## bioB Biotin synthase, Escherichia coli

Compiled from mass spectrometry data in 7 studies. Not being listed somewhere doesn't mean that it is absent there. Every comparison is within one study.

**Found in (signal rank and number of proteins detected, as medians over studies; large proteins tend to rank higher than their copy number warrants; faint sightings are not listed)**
- cultured cells (Escherichia coli with Escherichia virus T7); no. 800 of 2700 (1 study)

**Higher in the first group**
- Escherichia coli K-12 cells; editing-deficient IleRS vs wild-type IleRS, both with clpB deletion and valine added: 2.7-fold (n=4)
- Escherichia coli K-12 cells; editing-deficient IleRS vs wild-type IleRS, both with clpB deletion and norvaline added: 2.5-fold (n=4)
- Escherichia coli K-12 cells; valine added vs no addition, editing-deficient IleRS with clpB deletion: 2.1-fold (n=4)
- Escherichia coli K-12 cells; norvaline added vs no addition, editing-deficient IleRS with clpB deletion: 4.8-fold (n=4); this study has 2 more such comparisons
- uropathogenic Escherichia coli CFT073 cells grown in MOPS glucose minimal medium; aerobic vs anaerobic growth, wild type: 2.3-fold (n=3)
- Escherichia coli K-12 MG1655 cells grown in MOPS glucose minimal medium; aerobic vs anaerobic growth, wild type: 1.6-fold (n=3)
- Escherichia coli ATCC 25922 grown to early stationary phase in Mueller-Hinton broth; nitroxoline-resistant mutant M10 vs wild type: 3.7-fold (n=4)
- soluble fraction of E. coli delta metC cells grown in minimal medium to stationary phase; Resc4 expression vs natural metC expression: 2-fold (n=3)

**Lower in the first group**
- uropathogenic Escherichia coli CFT073 cells grown in MOPS glucose minimal medium; fur deletion vs wild type, anaerobic growth: 2.4-fold (n=3)
- Escherichia coli K-12 MG1655 cells grown in MOPS glucose minimal medium; fur deletion vs wild type, anaerobic growth: 2.3-fold (n=3)
- Escherichia coli K-12 MG1655 cells grown in MOPS glucose minimal medium; fur deletion vs wild type, aerobic growth: 2.6-fold (n=3)
- Escherichia coli K-12 DH5α cells grown in M9LB medium; exponential phase vs lag phase: 3.5-fold (n=3)
- Escherichia coli K-12 DH5α cells grown in M9LB medium; early stationary phase vs exponential phase: 1.4-fold (n=3)
- OOPS interphase (protein-RNA adducts) from UV-cross-linked Escherichia coli K-12 DH5α cells grown in M9LB medium; exponential phase vs lag phase: 2.3-fold (n=3)

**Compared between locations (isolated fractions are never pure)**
- Escherichia coli cultured cells; outer membrane vesicles vs parent whole bacteria: 3.4-fold higher (n=3)